Probable aminopeptidase YDR415C (YDR415C) in Saccharomyces cerevisiae

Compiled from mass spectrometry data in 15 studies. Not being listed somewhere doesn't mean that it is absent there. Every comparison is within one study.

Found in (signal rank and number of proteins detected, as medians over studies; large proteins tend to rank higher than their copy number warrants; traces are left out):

cultured cells | no. 2000 of 4100 (9 studies, middle half 1800 to 2800)

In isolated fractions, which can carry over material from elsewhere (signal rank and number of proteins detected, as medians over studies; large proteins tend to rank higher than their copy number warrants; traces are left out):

cultured cells, vacuoles | no. 470 of 2000 (1 study)

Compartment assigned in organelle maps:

vacuole | yeast cells

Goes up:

wild-type Saccharomyces cerevisiae cells grown in SCD medium | tunicamycin (4 h) vs untreated | 4.1× (n=4)
wild-type Saccharomyces cerevisiae cells grown in SCD medium | tunicamycin (4 h) vs untreated, in rpn4 deletion cells | 2× (n=4)
Saccharomyces cerevisiae chemostat cultures at dilution rate 0.2 per hour | nitrogen limitation (C/N 30) vs carbon limitation | 1.4× (n=2)
diploid SK1 budding yeast cells | 10 h vs 0 h in sporulation medium | 1.9× (n=3)
whole-cell lysates of W303 yeast expressing V5-Pdr3 | PSD1 overexpression import stress vs no stress | 1.6× (n=3)
whole cells of Saccharomyces cerevisiae strain BY4741 | oleate vs glucose as carbon source | 1.6× (n=4)